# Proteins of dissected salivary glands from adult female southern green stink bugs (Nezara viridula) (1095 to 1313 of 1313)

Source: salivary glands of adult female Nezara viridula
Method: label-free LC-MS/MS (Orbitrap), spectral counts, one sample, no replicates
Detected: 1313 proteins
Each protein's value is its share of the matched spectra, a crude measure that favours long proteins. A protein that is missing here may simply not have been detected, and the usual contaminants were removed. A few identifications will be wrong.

{"gene name": "NEZAVI_LOCUS14654", "description": "3-hydroxyisobutyryl-CoA hydrolase, mitochondrial", "share (%)": 0.022}
{"gene name": "NEZAVI_LOCUS13976", "description": "S-adenosylmethionine synthase", "share (%)": 0.022}
{"gene name": "NEZAVI_LOCUS10242", "description": "Cytochrome P450", "share (%)": 0.022}
{"gene name": "NEZAVI_LOCUS13913", "description": "Bystin", "share (%)": 0.022}
{"gene name": "NEZAVI_LOCUS13725", "description": "Putative rRNA methyltransferase", "share (%)": 0.022}
{"gene name": "NEZAVI_LOCUS13029", "description": "CYTH domain-containing protein", "share (%)": 0.022}
{"gene name": "NEZAVI_LOCUS12544", "description": "Ribosomal protein S6 kinase", "share (%)": 0.022}
{"gene name": "NEZAVI_LOCUS12527", "description": "Methylthioribose-1-phosphate isomerase", "share (%)": 0.022}
{"gene name": "NEZAVI_LOCUS4438", "description": "Sterol carrier protein 2", "share (%)": 0.022}
{"gene name": "NEZAVI_LOCUS12281", "description": "Matrin-type domain-containing protein", "share (%)": 0.022}
{"gene name": "NEZAVI_LOCUS11930", "description": "PUM-HD domain-containing protein", "share (%)": 0.022}
{"gene name": "NEZAVI_LOCUS10218", "description": "Protein ROP", "share (%)": 0.022}
{"gene name": "NEZAVI_LOCUS10191", "description": "tRNA (cytosine(34)-C(5))-methyltransferase", "share (%)": 0.022}
{"gene name": "NEZAVI_LOCUS8380", "description": "Target of Myb protein 1", "share (%)": 0.022}
{"gene name": "NEZAVI_LOCUS8130", "description": "PUA domain-containing protein", "share (%)": 0.022}
{"gene name": "NEZAVI_LOCUS4843", "description": "beta-N-acetylhexosaminidase", "share (%)": 0.022}
{"gene name": "NEZAVI_LOCUS3916", "description": "Nucleoporin Nup133/Nup155-like N-terminal domain-containing protein", "share (%)": 0.022}
{"gene name": "NEZAVI_LOCUS4331", "description": "GCS light chain", "share (%)": 0.022}
{"gene name": "NEZAVI_LOCUS4570", "description": "LIM zinc-binding domain-containing protein", "share (%)": 0.022}
{"gene name": "NEZAVI_LOCUS4110", "description": "SAM domain-containing protein", "share (%)": 0.022}
{"gene name": "NEZAVI_LOCUS4610", "description": "type I protein arginine methyltransferase", "share (%)": 0.022}
{"gene name": "NEZAVI_LOCUS5625", "description": "CS domain-containing protein", "share (%)": 0.022}
{"gene name": "NEZAVI_LOCUS7060", "description": "GDP-Man:Man(3)GlcNAc(2)-PP-Dol alpha-1,2-mannosyltransferase", "share (%)": 0.022}
{"gene name": "NEZAVI_LOCUS7189", "description": "Casein kinase substrate phosphoprotein PP28 domain-containing protein", "share (%)": 0.022}
{"gene name": "NEZAVI_LOCUS11858", "description": "NEDD8-activating enzyme E1 catalytic subunit", "share (%)": 0.022}
{"gene name": "NEZAVI_LOCUS10428", "description": "Lysosomal Pro-X carboxypeptidase", "share (%)": 0.022}
{"gene name": "NEZAVI_LOCUS8203", "description": "hydroxyacylglutathione hydrolase", "share (%)": 0.022}
{"gene name": "NEZAVI_LOCUS8635", "description": "Uncharacterized protein", "share (%)": 0.022}
{"gene name": "NEZAVI_LOCUS9208", "description": "Cleavage and polyadenylation specificity factor subunit 6", "share (%)": 0.022}
{"gene name": "NEZAVI_LOCUS9509", "description": "Cytochrome P450", "share (%)": 0.022}
{"gene name": "NEZAVI_LOCUS9643", "description": "ubiquitinyl hydrolase 1", "share (%)": 0.022}
{"gene name": "NEZAVI_LOCUS9604", "description": "PSP proline-rich domain-containing protein", "share (%)": 0.022}
{"gene name": "NEZAVI_LOCUS12200", "description": "Peptide-methionine (R)-S-oxide reductase", "share (%)": 0.016}
{"gene name": "NEZAVI_LOCUS13019", "description": "Peroxisomal multifunctional enzyme type 2", "share (%)": 0.016}
{"gene name": "NEZAVI_LOCUS11189", "description": "Nuclear pore complex protein Nup98-Nup96", "share (%)": 0.016}
{"gene name": "NEZAVI_LOCUS10956", "description": "Hsp90 co-chaperone Cdc37", "share (%)": 0.016}
{"gene name": "NEZAVI_LOCUS12163", "description": "SEA domain-containing protein", "share (%)": 0.016}
{"gene name": "NEZAVI_LOCUS10999", "description": "PDZ and LIM domain protein Zasp", "share (%)": 0.016}
{"gene name": "NEZAVI_LOCUS10585", "description": "Cullin-1", "share (%)": 0.016}
{"gene name": "NEZAVI_LOCUS11061", "description": "UBC core domain-containing protein", "share (%)": 0.016}
{"gene name": "NEZAVI_LOCUS12549", "description": "Uncharacterized protein", "share (%)": 0.016}
{"gene name": "NEZAVI_LOCUS11572", "description": "ATP-dependent RNA helicase", "share (%)": 0.016}
{"gene name": "NEZAVI_LOCUS9651", "description": "SUMO-activating enzyme subunit", "share (%)": 0.016}
{"gene name": "NEZAVI_LOCUS8254", "description": "Nucleolar protein 11 N-terminal domain-containing protein", "share (%)": 0.016}
{"gene name": "NEZAVI_LOCUS9101", "description": "Xylulose kinase", "share (%)": 0.016}
{"gene name": "NEZAVI_LOCUS15897", "description": "Tropomodulin", "share (%)": 0.016}
{"gene name": "NEZAVI_LOCUS12970", "description": "RNA-splicing ligase RtcB homolog", "share (%)": 0.016}
{"gene name": "NEZAVI_LOCUS14727", "description": "alpha-1,2-Mannosidase", "share (%)": 0.016}
{"gene name": "NEZAVI_LOCUS14065", "description": "Exoribonuclease phosphorolytic domain-containing protein", "share (%)": 0.016}
{"gene name": "NEZAVI_LOCUS14112", "description": "NADH dehydrogenase [ubiquinone] 1 beta subcomplex subunit 5, mitochondrial", "share (%)": 0.016}
{"gene name": "NEZAVI_LOCUS14604", "description": "peptidyl-tRNA hydrolase", "share (%)": 0.016}
{"gene name": "NEZAVI_LOCUS14970", "description": "U3 small nucleolar ribonucleoprotein protein MPP10", "share (%)": 0.016}
{"gene name": "NEZAVI_LOCUS15758", "description": "Arp2/3 complex 34 kDa subunit", "share (%)": 0.016}
{"gene name": "NEZAVI_LOCUS15261", "description": "ubiquitinyl hydrolase 1", "share (%)": 0.016}
{"gene name": "NEZAVI_LOCUS15076", "description": "Syntaxin-18", "share (%)": 0.016}
{"gene name": "NEZAVI_LOCUS15282", "description": "Tudor domain-containing protein 7", "share (%)": 0.016}
{"gene name": "NEZAVI_LOCUS15322", "description": "Barrier-to-autointegration factor-like protein", "share (%)": 0.016}
{"gene name": "NEZAVI_LOCUS15344", "description": "Prefoldin subunit 5", "share (%)": 0.016}
{"gene name": "NEZAVI_LOCUS15399", "description": "Uncharacterized protein", "share (%)": 0.016}
{"gene name": "NEZAVI_LOCUS11658", "description": "Band 7 domain-containing protein", "share (%)": 0.016}
{"gene name": "NEZAVI_LOCUS15879", "description": "protein kinase C", "share (%)": 0.016}
{"gene name": "NEZAVI_LOCUS15802", "description": "DEP domain-containing protein", "share (%)": 0.016}
{"gene name": "NEZAVI_LOCUS7921", "description": "Cytochrome c oxidase subunit 6B1", "share (%)": 0.016}
{"gene name": "NEZAVI_LOCUS6682", "description": "Kinesin motor domain-containing protein", "share (%)": 0.016}
{"gene name": "NEZAVI_LOCUS8733", "description": "GTP-binding protein 1", "share (%)": 0.016}
{"gene name": "NEZAVI_LOCUS7382", "description": "RAVE complex protein Rav1 C-terminal domain-containing protein", "share (%)": 0.016}
{"gene name": "NEZAVI_LOCUS5853", "description": "Large subunit GTPase 1 homolog", "share (%)": 0.016}
{"gene name": "NEZAVI_LOCUS6176", "description": "Ubiquitin-like protein NEDD8", "share (%)": 0.016}
{"gene name": "NEZAVI_LOCUS7973", "description": "COP9 signalosome complex subunit 3", "share (%)": 0.016}
{"gene name": "NEZAVI_LOCUS6492", "description": "CSD domain-containing protein", "share (%)": 0.016}
{"gene name": "NEZAVI_LOCUS6834", "description": "Gamma-soluble NSF attachment protein", "share (%)": 0.016}
{"gene name": "NEZAVI_LOCUS8610", "description": "K Homology domain-containing protein", "share (%)": 0.016}
{"gene name": "NEZAVI_LOCUS12938", "description": "Putative exosome complex component RRP41", "share (%)": 0.016}
{"gene name": "NEZAVI_LOCUS10363", "description": "Uncharacterized protein", "share (%)": 0.016}
{"gene name": "NEZAVI_LOCUS12389", "description": "Uncharacterized protein", "share (%)": 0.016}
{"gene name": "NEZAVI_LOCUS15563", "description": "mitogen-activated protein kinase kinase", "share (%)": 0.016}
{"gene name": "NEZAVI_LOCUS10528", "description": "NADH dehydrogenase [ubiquinone] 1 alpha subcomplex subunit 6", "share (%)": 0.016}
{"gene name": "NEZAVI_LOCUS13808", "description": "Group XIIA secretory phospholipase A2", "share (%)": 0.016}
{"gene name": "coq6", "description": "Ubiquinone biosynthesis monooxygenase COQ6, mitochondrial", "share (%)": 0.016}
{"gene name": "NEZAVI_LOCUS13130", "description": "Nicotinamide-nucleotide adenylyltransferase", "share (%)": 0.016}
{"gene name": "NEZAVI_LOCUS14093", "description": "K Homology domain-containing protein", "share (%)": 0.016}
{"gene name": "NEZAVI_LOCUS14940", "description": "ubiquitinyl hydrolase 1", "share (%)": 0.016}
{"gene name": "NEZAVI_LOCUS15911", "description": "Phosphotransferase", "share (%)": 0.016}
{"gene name": "NEZAVI_LOCUS15653", "description": "Uncharacterized protein", "share (%)": 0.016}
{"gene name": "NEZAVI_LOCUS6130", "description": "J domain-containing protein", "share (%)": 0.016}
{"gene name": "NEZAVI_LOCUS9867", "description": "Serine/threonine-protein phosphatase 4 regulatory subunit 3", "share (%)": 0.016}
{"gene name": "NEZAVI_LOCUS8104", "description": "SET domain-containing protein", "share (%)": 0.016}
{"gene name": "NEZAVI_LOCUS9663", "description": "Peptidase M3A/M3B catalytic domain-containing protein", "share (%)": 0.016}
{"gene name": "NEZAVI_LOCUS9913", "description": "ribose-5-phosphate isomerase", "share (%)": 0.016}
{"gene name": "NEZAVI_LOCUS12213", "description": "NADH dehydrogenase [ubiquinone] 1 beta subcomplex subunit 11, mitochondrial", "share (%)": 0.016}
{"gene name": "NEZAVI_LOCUS10829", "description": "Vacuolar protein sorting-associated protein 16 homolog", "share (%)": 0.016}
{"gene name": "NEZAVI_LOCUS13695", "description": "Serine/threonine specific protein phosphatases domain-containing protein", "share (%)": 0.016}
{"gene name": "NEZAVI_LOCUS13684", "description": "Mitochondrial import receptor subunit TOM22 homolog", "share (%)": 0.016}
{"gene name": "NEZAVI_LOCUS15371", "description": "Neuropeptide", "share (%)": 0.016}
{"gene name": "NEZAVI_LOCUS9681", "description": "AAA+ ATPase domain-containing protein", "share (%)": 0.016}
{"gene name": "NEZAVI_LOCUS9598", "description": "peptidyl-tRNA hydrolase", "share (%)": 0.016}
{"gene name": "NEZAVI_LOCUS14549", "description": "Splicing factor 3A subunit 1", "share (%)": 0.016}
{"gene name": "NEZAVI_LOCUS1028", "description": "CCR4-NOT transcription complex subunit 1", "share (%)": 0.016}
{"gene name": "NEZAVI_LOCUS13794", "description": "U3 small nucleolar RNA-associated protein 15 homolog", "share (%)": 0.016}
{"gene name": "NEZAVI_LOCUS15579", "description": "RWD domain-containing protein", "share (%)": 0.016}
{"gene name": "NEZAVI_LOCUS15466", "description": "glutathione transferase", "share (%)": 0.016}
{"gene name": "CTYB", "description": "Cytochrome b", "share (%)": 0.016}
{"gene name": "NEZAVI_LOCUS14759", "description": "Cystatin domain-containing protein", "share (%)": 0.016}
{"gene name": "NEZAVI_LOCUS1233", "description": "Exportin-5", "share (%)": 0.016}
{"gene name": "NEZAVI_LOCUS2418", "description": "Neuropeptide", "share (%)": 0.016}
{"gene name": "NEZAVI_LOCUS1339", "description": "Mannosyl-oligosaccharide glucosidase", "share (%)": 0.016}
{"gene name": "NEZAVI_LOCUS3652", "description": "Protein YIF1", "share (%)": 0.016}
{"gene name": "NEZAVI_LOCUS7255", "description": "Neuropeptide", "share (%)": 0.016}
{"gene name": "NEZAVI_LOCUS5504", "description": "Vesicle transport protein GOT1B", "share (%)": 0.016}
{"gene name": "NEZAVI_LOCUS4525", "description": "Choline/carnitine acyltransferase domain-containing protein", "share (%)": 0.016}
{"gene name": "NEZAVI_LOCUS3478", "description": "Peptidase C1A papain C-terminal domain-containing protein", "share (%)": 0.016}
{"gene name": "NEZAVI_LOCUS5408", "description": "Uncharacterized protein", "share (%)": 0.016}
{"gene name": "NEZAVI_LOCUS5331", "description": "Uncharacterized protein", "share (%)": 0.016}
{"gene name": "NEZAVI_LOCUS248", "description": "Protein FAM98A", "share (%)": 0.016}
{"gene name": "NEZAVI_LOCUS5960", "description": "Coiled-coil domain-containing protein", "share (%)": 0.016}
{"gene name": "NEZAVI_LOCUS6984", "description": "Density-regulated protein", "share (%)": 0.016}
{"gene name": "NEZAVI_LOCUS13810", "description": "SEC7 domain-containing protein", "share (%)": 0.016}
{"gene name": "NEZAVI_LOCUS8533", "description": "60S ribosome subunit biogenesis protein NIP7 homolog", "share (%)": 0.016}
{"gene name": "NEZAVI_LOCUS13578", "description": "Uncharacterized protein", "share (%)": 0.016}
{"gene name": "NEZAVI_LOCUS4315", "description": "Apoptosis-inducing factor 1, mitochondrial", "share (%)": 0.016}
{"gene name": "NEZAVI_LOCUS1607", "description": "Inositol-1-monophosphatase", "share (%)": 0.016}
{"gene name": "NEZAVI_LOCUS5238", "description": "U3 small nucleolar RNA-associated protein 13 C-terminal domain-containing protein", "share (%)": 0.016}
{"gene name": "NEZAVI_LOCUS3924", "description": "Serine/threonine protein phosphatase 2A regulatory subunit", "share (%)": 0.016}
{"gene name": "NEZAVI_LOCUS4003", "description": "type I protein arginine methyltransferase", "share (%)": 0.016}
{"gene name": "NEZAVI_LOCUS4143", "description": "Zinc finger protein-like 1 homolog", "share (%)": 0.016}
{"gene name": "NEZAVI_LOCUS4489", "description": "Adenosylhomocysteinase", "share (%)": 0.016}
{"gene name": "NEZAVI_LOCUS3451", "description": "Uncharacterized protein", "share (%)": 0.016}
{"gene name": "NEZAVI_LOCUS2823", "description": "CCAAT-binding factor domain-containing protein", "share (%)": 0.016}
{"gene name": "NEZAVI_LOCUS5338", "description": "Uncharacterized protein", "share (%)": 0.016}
{"gene name": "NEZAVI_LOCUS5391", "description": "Uncharacterized protein", "share (%)": 0.016}
{"gene name": "NEZAVI_LOCUS4355", "description": "Septin", "share (%)": 0.016}
{"gene name": "NEZAVI_LOCUS2681", "description": "Serine/threonine-protein phosphatase 6 regulatory subunit 3", "share (%)": 0.016}
{"gene name": "NEZAVI_LOCUS5582", "description": "carnitine O-palmitoyltransferase", "share (%)": 0.016}
{"gene name": "NEZAVI_LOCUS5708", "description": "Ran GTPase-activating protein 1", "share (%)": 0.016}
{"gene name": "NEZAVI_LOCUS4862", "description": "Strictosidine synthase conserved region domain-containing protein", "share (%)": 0.016}
{"gene name": "NEZAVI_LOCUS5183", "description": "Glutaredoxin domain-containing protein", "share (%)": 0.016}
{"gene name": "NEZAVI_LOCUS348", "description": "Transcription initiation factor IIF subunit alpha", "share (%)": 0.016}
{"gene name": "NEZAVI_LOCUS1770", "description": "DRBM domain-containing protein", "share (%)": 0.016}
{"gene name": "NEZAVI_LOCUS372", "description": "ABC1 atypical kinase-like domain-containing protein", "share (%)": 0.016}
{"gene name": "NEZAVI_LOCUS929", "description": "Uncharacterized protein", "share (%)": 0.016}
{"gene name": "NEZAVI_LOCUS2940", "description": "ENTH domain-containing protein", "share (%)": 0.016}
{"gene name": "NEZAVI_LOCUS2993", "description": "TAFH domain-containing protein", "share (%)": 0.016}
{"gene name": "NEZAVI_LOCUS5107", "description": "SAP domain-containing protein", "share (%)": 0.016}
{"gene name": "NEZAVI_LOCUS4619", "description": "NADH dehydrogenase [ubiquinone] 1 beta subcomplex subunit 9", "share (%)": 0.016}
{"gene name": "NEZAVI_LOCUS3548", "description": "Trans-1,2-dihydrobenzene-1,2-diol dehydrogenase", "share (%)": 0.016}
{"gene name": "NEZAVI_LOCUS4338", "description": "RRM domain-containing protein", "share (%)": 0.016}
{"gene name": "NEZAVI_LOCUS9646", "description": "RNA helicase", "share (%)": 0.016}
{"gene name": "NEZAVI_LOCUS1700", "description": "Ras-related protein Rab-8A", "share (%)": 0.016}
{"gene name": "NEZAVI_LOCUS1990", "description": "NADP-dependent oxidoreductase domain-containing protein", "share (%)": 0.016}
{"gene name": "NEZAVI_LOCUS7510", "description": "Delta(3,5)-Delta(2,4)-dienoyl-CoA isomerase, mitochondrial", "share (%)": 0.016}
{"gene name": "NEZAVI_LOCUS15538", "description": "Malic enzyme", "share (%)": 0.016}
{"gene name": "NEZAVI_LOCUS15793", "description": "Tropomyosin", "share (%)": 0.016}
{"gene name": "NEZAVI_LOCUS899", "description": "UDP-glucuronosyltransferase", "share (%)": 0.016}
{"gene name": "NEZAVI_LOCUS304", "description": "D-2-hydroxyglutarate dehydrogenase, mitochondrial", "share (%)": 0.016}
{"gene name": "NEZAVI_LOCUS408", "description": "Cystatin domain-containing protein", "share (%)": 0.016}
{"gene name": "NEZAVI_LOCUS121", "description": "Mitochondrial import inner membrane translocase subunit TIM44", "share (%)": 0.016}
{"gene name": "NEZAVI_LOCUS3048", "description": "Phosphoglucomutase", "share (%)": 0.016}
{"gene name": "LSM8", "description": "U6 snRNA-associated Sm-like protein LSm8", "share (%)": 0.016}
{"gene name": "NEZAVI_LOCUS431", "description": "RNA-binding protein Luc7-like 2", "share (%)": 0.016}
{"gene name": "NEZAVI_LOCUS2554", "description": "RNA helicase", "share (%)": 0.016}
{"gene name": "NEZAVI_LOCUS2215", "description": "Uncharacterized protein", "share (%)": 0.016}
{"gene name": "NEZAVI_LOCUS1178", "description": "U6 snRNA-associated Sm-like protein LSm6", "share (%)": 0.016}
{"gene name": "NEZAVI_LOCUS1682", "description": "E2 NEDD8-conjugating enzyme", "share (%)": 0.016}
{"gene name": "NEZAVI_LOCUS529", "description": "Uncharacterized protein", "share (%)": 0.016}
{"gene name": "NEZAVI_LOCUS3470", "description": "Protein CASC3", "share (%)": 0.016}
{"gene name": "NEZAVI_LOCUS1047", "description": "Uncharacterized protein", "share (%)": 0.016}
{"gene name": "NEZAVI_LOCUS5580", "description": "Pleiotrophin/Midkine C-terminal domain-containing protein", "share (%)": 0.016}
{"gene name": "NEZAVI_LOCUS4464", "description": "Pentatricopeptide repeat-containing protein 2, mitochondrial", "share (%)": 0.016}
{"gene name": "NEZAVI_LOCUS2892", "description": "protein-tyrosine-phosphatase", "share (%)": 0.016}
{"gene name": "NEZAVI_LOCUS12989", "description": "RNA helicase", "share (%)": 0.016}
{"gene name": "NEZAVI_LOCUS10630", "description": "Unconventional myosin-Va", "share (%)": 0.016}
{"gene name": "NEZAVI_LOCUS9107", "description": "V-type proton ATPase subunit a", "share (%)": 0.016}
{"gene name": "NEZAVI_LOCUS9043", "description": "Glycylpeptide N-tetradecanoyltransferase", "share (%)": 0.016}
{"gene name": "NEZAVI_LOCUS9266", "description": "Structural maintenance of chromosomes protein", "share (%)": 0.016}
{"gene name": "NEZAVI_LOCUS9283", "description": "Protein pelota homolog", "share (%)": 0.016}
{"gene name": "NEZAVI_LOCUS9279", "description": "Mitogen-activated protein kinase 1", "share (%)": 0.016}
{"gene name": "NEZAVI_LOCUS9674", "description": "Eukaryotic translation initiation factor 4E binding protein 1", "share (%)": 0.016}
{"gene name": "NEZAVI_LOCUS10037", "description": "Nardilysin", "share (%)": 0.016}
{"gene name": "NEZAVI_LOCUS10421", "description": "Elongin-C", "share (%)": 0.016}
{"gene name": "NEZAVI_LOCUS10256", "description": "RRM domain-containing protein", "share (%)": 0.016}
{"gene name": "NEZAVI_LOCUS10846", "description": "Mitochondrial glutamate carrier 1", "share (%)": 0.016}
{"gene name": "NEZAVI_LOCUS10835", "description": "BSD domain-containing protein", "share (%)": 0.016}
{"gene name": "NEZAVI_LOCUS2986", "description": "peptidylprolyl isomerase", "share (%)": 0.016}
{"gene name": "NEZAVI_LOCUS11230", "description": "Inositol-1-monophosphatase", "share (%)": 0.016}
{"gene name": "NEZAVI_LOCUS11407", "description": "Acetyl-CoA acetyltransferase, cytosolic", "share (%)": 0.016}
{"gene name": "NEZAVI_LOCUS11752", "description": "Cytoplasmic dynein 1 intermediate chain", "share (%)": 0.016}
{"gene name": "NEZAVI_LOCUS12223", "description": "Neuropeptide", "share (%)": 0.016}
{"gene name": "NEZAVI_LOCUS12329", "description": "Presequence protease, mitochondrial", "share (%)": 0.016}
{"gene name": "NEZAVI_LOCUS13011", "description": "Aspartate aminotransferase", "share (%)": 0.016}
{"gene name": "NEZAVI_LOCUS12434", "description": "UBX domain-containing protein 4", "share (%)": 0.016}
{"gene name": "NEZAVI_LOCUS12307", "description": "Superkiller viralicidic activity 2-like 2", "share (%)": 0.016}
{"gene name": "NEZAVI_LOCUS12658", "description": "Lysophospholipid acyltransferase 5", "share (%)": 0.016}
{"gene name": "NEZAVI_LOCUS13663", "description": "FHA domain-containing protein", "share (%)": 0.016}
{"gene name": "NEZAVI_LOCUS9044", "description": "Bacterial surface antigen (D15) domain-containing protein", "share (%)": 0.016}
{"gene name": "NEZAVI_LOCUS9013", "description": "Sm protein F", "share (%)": 0.016}
{"gene name": "NEZAVI_LOCUS8986", "description": "Cyclic nucleotide-binding domain-containing protein", "share (%)": 0.016}
{"gene name": "NEZAVI_LOCUS8842", "description": "Cyclin-Q", "share (%)": 0.016}
{"gene name": "NEZAVI_LOCUS1604", "description": "Phosphatidic acid phosphatase type 2/haloperoxidase domain-containing protein", "share (%)": 0.016}
{"gene name": "NEZAVI_LOCUS1667", "description": "EF-hand domain-containing protein", "share (%)": 0.016}
{"gene name": "NEZAVI_LOCUS2251", "description": "mitogen-activated protein kinase kinase", "share (%)": 0.016}
{"gene name": "NEZAVI_LOCUS6003", "description": "Thioredoxin domain-containing protein", "share (%)": 0.016}
{"gene name": "NEZAVI_LOCUS6179", "description": "Rab3 GTPase-activating protein catalytic subunit", "share (%)": 0.016}
{"gene name": "NEZAVI_LOCUS6420", "description": "Small ubiquitin-related modifier", "share (%)": 0.016}
{"gene name": "NEZAVI_LOCUS6486", "description": "Pyridoxal phosphate homeostasis protein", "share (%)": 0.016}
{"gene name": "NEZAVI_LOCUS7006", "description": "Integrin alpha-PS1", "share (%)": 0.016}
{"gene name": "NEZAVI_LOCUS7364", "description": "Uncharacterized protein", "share (%)": 0.016}
{"gene name": "NEZAVI_LOCUS7782", "description": "Sepiapterin reductase", "share (%)": 0.016}
{"gene name": "NEZAVI_LOCUS7810", "description": "N-terminal amino-acid N(alpha)-acetyltransferase NatA", "share (%)": 0.016}
{"gene name": "NEZAVI_LOCUS7866", "description": "Alpha-mannosidase", "share (%)": 0.016}
{"gene name": "NEZAVI_LOCUS7984", "description": "Uncharacterized protein", "share (%)": 0.016}
{"gene name": "NEZAVI_LOCUS8014", "description": "Mitochondrial proton/calcium exchanger protein", "share (%)": 0.016}
{"gene name": "NEZAVI_LOCUS8481", "description": "t-SNARE coiled-coil homology domain-containing protein", "share (%)": 0.016}
{"gene name": "NEZAVI_LOCUS8212", "description": "Programmed cell death protein 5", "share (%)": 0.016}
{"gene name": "NEZAVI_LOCUS8648", "description": "ATP-binding cassette sub-family B member 6", "share (%)": 0.016}
{"gene name": "NEZAVI_LOCUS8764", "description": "Serpin domain-containing protein", "share (%)": 0.016}
{"gene name": "NEZAVI_LOCUS8621", "description": "Ubiquitin carboxyl-terminal hydrolase", "share (%)": 0.016}
{"gene name": "NEZAVI_LOCUS8816", "description": "t-SNARE coiled-coil homology domain-containing protein", "share (%)": 0.016}
{"gene name": "NEZAVI_LOCUS8740", "description": "CSD domain-containing protein", "share (%)": 0.016}
{"gene name": "NEZAVI_LOCUS14612", "description": "Transmembrane protein", "share (%)": 0.016}